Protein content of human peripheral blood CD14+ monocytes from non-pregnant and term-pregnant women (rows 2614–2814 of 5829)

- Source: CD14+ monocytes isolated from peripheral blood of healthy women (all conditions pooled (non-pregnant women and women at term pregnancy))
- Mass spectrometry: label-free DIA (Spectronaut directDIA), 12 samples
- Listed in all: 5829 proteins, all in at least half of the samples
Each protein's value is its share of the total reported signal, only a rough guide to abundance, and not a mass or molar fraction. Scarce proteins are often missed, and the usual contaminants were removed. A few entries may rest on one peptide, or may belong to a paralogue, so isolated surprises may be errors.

Rank	Gene	Description	Share (ppm)
2614	CNOT9	CCR4-NOT transcription complex subunit 9	15
2615	PEF1	Peflin	15
2616	LPCAT1	Lysophosphatidylcholine acyltransferase 1	15
2617	FAF2	FAS-associated factor 2	14
2618	MPC2	Mitochondrial pyruvate carrier 2	14
2619	ENY2	Transcription and mRNA export factor ENY2	14
2620	LYPLAL1	Lysophospholipase-like protein 1	14
2621	GALT	Galactose-1-phosphate uridylyltransferase	14
2622	PRRC2C	Protein PRRC2C	14
2623	MRPL47	Large ribosomal subunit protein uL29m	14
2624	DHX30	ATP-dependent RNA helicase DHX30	14
2625	XRCC4	DNA repair protein XRCC4	14
2626	NUTF2	Nuclear transport factor 2	14
2627	EIF2B4	Translation initiation factor eIF2B subunit delta	14
2628	CDC73	Parafibromin	14
2629	GGA3	ADP-ribosylation factor-binding protein GGA3	14
2630	NUP58	Nucleoporin p58/p45	14
2631	PGRMC1	Membrane-associated progesterone receptor component 1	14
2632	JPT1	Jupiter microtubule associated homolog 1	14
2633	CIRBP	Cold-inducible RNA-binding protein	14
2634	UBQLN1	Ubiquilin-1	14
2635	SLC17A5	Sialin	14
2636	RFC3	Replication factor C subunit 3	14
2637	COQ5	2-methoxy-6-polyprenyl-1,4-benzoquinol methylase, mitochondrial	14
2638	LRRC40	Leucine-rich repeat-containing protein 40	14
2639	WASF2	Actin-binding protein WASF2	14
2640	LAIR1	Leukocyte-associated immunoglobulin-like receptor 1	14
2641	JAML	Junctional adhesion molecule-like	14
2642	NCOA5	Nuclear receptor coactivator 5	14
2643	COMMD1	COMM domain-containing protein 1	14
2644	RTF1	RNA polymerase-associated protein RTF1 homolog	14
2645	ABRAXAS2	BRISC complex subunit Abraxas 2	14
2646	LILRA2	Leukocyte immunoglobulin-like receptor subfamily A member 2	14
2647	YLPM1	YLP motif-containing protein 1	14
2648	POLR2D	DNA-directed RNA polymerase II subunit RPB4	14
2649	UBE2Z	Ubiquitin-conjugating enzyme E2 Z	14
2650	AAK1	AP2-associated protein kinase 1	14
2651	IDH3G	Isocitrate dehydrogenase [NAD] subunit gamma, mitochondrial	14
2652	HSPB1	Heat shock protein beta-1	14
2653	PNKP	Bifunctional polynucleotide phosphatase/kinase	14
2654	DHRS7B	Dehydrogenase/reductase SDR family member 7B	14
2655	VPS8	Vacuolar protein sorting-associated protein 8 homolog	14
2656	ARFGAP1	ADP-ribosylation factor GTPase-activating protein 1	14
2657	SLTM	SAFB-like transcription modulator	14
2658	CD2AP	CD2-associated protein	14
2659	RBPJ	Recombining binding protein suppressor of hairless	14
2660	CMPK2	UMP-CMP kinase 2, mitochondrial	14
2661	ATXN2L	Ataxin-2-like protein	14
2662	VCPIP1	Deubiquitinating protein VCPIP1	14
2663	CYTH4	Cytohesin-4	14
2664	ISOC1	Isochorismatase domain-containing protein 1	14
2665	CDK5	Cyclin-dependent kinase 5	14
2666	STEAP4	Metalloreductase STEAP4	14
2667	LHPP	Phospholysine phosphohistidine inorganic pyrophosphate phosphatase	14
2668	BUD31	Protein BUD31 homolog	14
2669	GOLPH3	Golgi phosphoprotein 3	14
2670	RPS6KA4	Ribosomal protein S6 kinase alpha-4	14
2671	TAB1	TGF-beta-activated kinase 1 and MAP3K7-binding protein 1	14
2672	MGAT2	Alpha-1,6-mannosyl-glycoprotein 2-beta-N-acetylglucosaminyltransferase	14
2673	PDPR	Pyruvate dehydrogenase phosphatase regulatory subunit, mitochondrial	14
2674	CEP250	Centrosome-associated protein CEP250	14
2675	IFIT2	Interferon-induced protein with tetratricopeptide repeats 2	14
2676	SELP	P-selectin	14
2677	BCAS2	Pre-mRNA-splicing factor SPF27	13
2678	PCYOX1	Prenylcysteine oxidase 1	13
2679	PSD4	PH and SEC7 domain-containing protein 4	13
2680	TRIOBP	TRIO and F-actin-binding protein	13
2681	SEC24B	Protein transport protein Sec24B	13
2682	EXOC8	Exocyst complex component 8	13
2683	GBP4	Guanylate-binding protein 4	13
2684	FAM91A1	Protein FAM91A1	13
2685	AGTPBP1	Cytosolic carboxypeptidase 1	13
2686	MRPL44	Large ribosomal subunit protein mL44	13
2687	TANGO2	Transport and Golgi organization protein 2 homolog	13
2688	PLCL2	Inactive phospholipase C-like protein 2	13
2689	CAPN7	Calpain-7	13
2690	RPL21	Large ribosomal subunit protein eL21	13
2691	ZNF185	Zinc finger protein 185	13
2692	GBP5	Guanylate-binding protein 5	13
2693	PIK3CG	Phosphatidylinositol 4,5-bisphosphate 3-kinase catalytic subunit gamma isoform	13
2694	ARHGAP26	Rho GTPase-activating protein 26	13
2695	AAMP	Angio-associated migratory cell protein	13
2696	PFDN4	Prefoldin subunit 4	13
2697	ELMOD2	ELMO domain-containing protein 2	13
2698	FAM114A2	Protein FAM114A2	13
2699	MAX	Myc-associated factor X	13
2700	CSTF2	Cleavage stimulation factor subunit 2	13
2701	YTHDF3	YTH domain-containing family protein 3	13
2702	MIA3	Transport and Golgi organization protein 1 homolog	13
2703	SEC62	Translocation protein SEC62	13
2704	PSPH	Phosphoserine phosphatase	13
2705	ARFGAP2	ADP-ribosylation factor GTPase-activating protein 2	13
2706	FHOD1	FH1/FH2 domain-containing protein 1	13
2707	RNASEL	2-5A-dependent ribonuclease	13
2708	RBM17	Splicing factor 45	13
2709	TOR1B	Torsin-1B	13
2710	RCOR1	REST corepressor 1	13
2711	PTCD3	Small ribosomal subunit protein mS39	13
2712	CNOT10	CCR4-NOT transcription complex subunit 10	13
2713	VNN1	Pantetheinase	13
2714	SMAD2	Mothers against decapentaplegic homolog 2	13
2715	FGL1	Fibrinogen-like protein 1	13
2716	BAG5	BAG family molecular chaperone regulator 5	13
2717	PPAT	Amidophosphoribosyltransferase	13
2718	OXCT1	Succinyl-CoA:3-ketoacid coenzyme A transferase 1, mitochondrial	13
2719	TPK1	Thiamine pyrophosphokinase 1	13
2720	BAG1	BAG family molecular chaperone regulator 1	13
2721	IBA57	Iron-sulfur cluster assembly factor IBA57, mitochondrial	13
2722	ARMH3	Armadillo-like helical domain-containing protein 3	13
2723	COX7A2L	Cytochrome c oxidase subunit 7A2-like, mitochondrial	13
2724	CD9	CD9 antigen	13
2725	LANCL2	LanC-like protein 2	13
2726	SYNE1	Nesprin-1	13
2727	DICER1	Endoribonuclease Dicer	13
2728	POGLUT1	Protein O-glucosyltransferase 1	13
2729	FBXO22	F-box only protein 22	13
2730	CFD	Complement factor D	13
2731	LGALS7	Galectin-7	13
2732	ACYP1	Acylphosphatase-1	13
2733	MRPS22	Small ribosomal subunit protein mS22	13
2734	TTR	Transthyretin	13
2735	TRAPPC1	Trafficking protein particle complex subunit 1	13
2736	LYAR	Cell growth-regulating nucleolar protein	13
2737	HLA-DQB1	HLA class II histocompatibility antigen, DQ beta 1 chain	13
2738	BTF3	Transcription factor BTF3	13
2739	SLC25A40	Mitochondrial glutathione transporter SLC25A40	13
2740	FKBP8	Peptidyl-prolyl cis-trans isomerase FKBP8	13
2741	PTPN9	Tyrosine-protein phosphatase non-receptor type 9	13
2742	ALDH7A1	Alpha-aminoadipic semialdehyde dehydrogenase	13
2743	RB1	Retinoblastoma-associated protein	12
2744	CPSF2	Cleavage and polyadenylation specificity factor subunit 2	12
2745	RRP9	U3 small nucleolar RNA-interacting protein 2	12
2746	NUDT16L1	Tudor-interacting repair regulator protein	12
2747	LTB4R	Leukotriene B4 receptor 1	12
2748	DERL1	Derlin-1	12
2749	DGKZ	Diacylglycerol kinase zeta	12
2750	LIPA	Lysosomal acid lipase/cholesteryl ester hydrolase	12
2751	TRADD	Tumor necrosis factor receptor type 1-associated DEATH domain protein	12
2752	MRPS34	Small ribosomal subunit protein mS34	12
2753	IKBIP	Inhibitor of nuclear factor kappa-B kinase-interacting protein	12
2754	UBE2L5	Ubiquitin-conjugating enzyme E2 L5	12
2755	FIBP	Acidic fibroblast growth factor intracellular-binding protein	12
2756	STX3	Syntaxin-3	12
2757	DDX60	Probable ATP-dependent RNA helicase DDX60	12
2758	ALG5	Dolichyl-phosphate beta-glucosyltransferase	12
2759	PDXP	Chronophin	12
2760	CHMP1A	Charged multivesicular body protein 1a	12
2761	ABCF3	ATP-binding cassette sub-family F member 3	12
2762	SPAST	Spastin	12
2763	CSNK1G1	Casein kinase I isoform gamma-1	12
2764	PPP2R5E	Serine/threonine-protein phosphatase 2A 56 kDa regulatory subunit epsilon isoform	12
2765	NIF3L1	NIF3-like protein 1	12
2766	CEACAM6	Cell adhesion molecule CEACAM6	12
2767	RGS10	Regulator of G-protein signaling 10	12
2768	TMA7	Translation machinery-associated protein 7	12
2769	NAT10	RNA cytidine acetyltransferase	12
2770	PARN	Poly(A)-specific ribonuclease PARN	12
2771	CIAO2A	Cytosolic iron-sulfur assembly component 2A	12
2772	DNAJC11	DnaJ homolog subfamily C member 11	12
2773	BCL2L13	Bcl-2-like protein 13	12
2774	ILKAP	Integrin-linked kinase-associated serine/threonine phosphatase 2C	12
2775	RDH11	Retinol dehydrogenase 11	12
2776	EMILIN2	EMILIN-2	12
2777	GORASP2	Golgi reassembly-stacking protein 2	12
2778	SAMSN1	SAM domain-containing protein SAMSN-1	12
2779	SIGLEC7	Sialic acid-binding Ig-like lectin 7	12
2780	PUDP	Pseudouridine-5'-phosphatase	12
2781	CRTAP	Cartilage-associated protein	12
2782	HDDC2	5'-deoxynucleotidase HDDC2	12
2783	STRIP1	Striatin-interacting protein 1	12
2784	DNAJA3	DnaJ homolog subfamily A member 3, mitochondrial	12
2785	SAP18	Histone deacetylase complex subunit SAP18	12
2786	ADCY7	Adenylate cyclase type 7	12
2787	ARIH1	E3 ubiquitin-protein ligase ARIH1	12
2788	RFT1	Man(5)GlcNAc(2)-PP-dolichol translocation protein RFT1	12
2789	GOLT1B	Vesicle transport protein GOT1B	12
2790	CD82	CD82 antigen	12
2791	UBE2E3	Ubiquitin-conjugating enzyme E2 E3	12
2792	TIMM50	Mitochondrial import inner membrane translocase subunit TIM50	12
2793	CGAS	Cyclic GMP-AMP synthase	12
2794	PRPSAP1	Phosphoribosyl pyrophosphate synthase-associated protein 1	12
2795	ICAM2	Intercellular adhesion molecule 2	12
2796	CDS2	Phosphatidate cytidylyltransferase 2	12
2797	ANO10	Anoctamin-10	12
2798	MTMR14	Phosphatidylinositol-3,5-bisphosphate 3-phosphatase MTMR14	12
2799	TUBGCP3	Gamma-tubulin complex component 3	12
2800	RALGAPB	Ral GTPase-activating protein subunit beta	12
2801	DUT	Deoxyuridine 5'-triphosphate nucleotidohydrolase, mitochondrial	12
2802	KYAT3	Kynurenine--oxoglutarate transaminase 3	12
2803	DNASE2	Deoxyribonuclease-2-alpha	12
2804	PGAM5	Serine/threonine-protein phosphatase PGAM5, mitochondrial	12
2805	RBX1	E3 ubiquitin-protein ligase RBX1	12
2806	ERGIC1	Endoplasmic reticulum-Golgi intermediate compartment protein 1	12
2807	RPL19	Large ribosomal subunit protein eL19	12
2808	GOLGA2	Golgin subfamily A member 2	12
2809	SLC15A4	Solute carrier family 15 member 4	11
2810	CYP20A1	Cytochrome P450 20A1	11
2811	PDLIM7	PDZ and LIM domain protein 7	11
2812	MRPL11	Large ribosomal subunit protein uL11m	11
2813	KDM3B	Lysine-specific demethylase 3B	11
2814	PCNP	PEST proteolytic signal-containing nuclear protein	11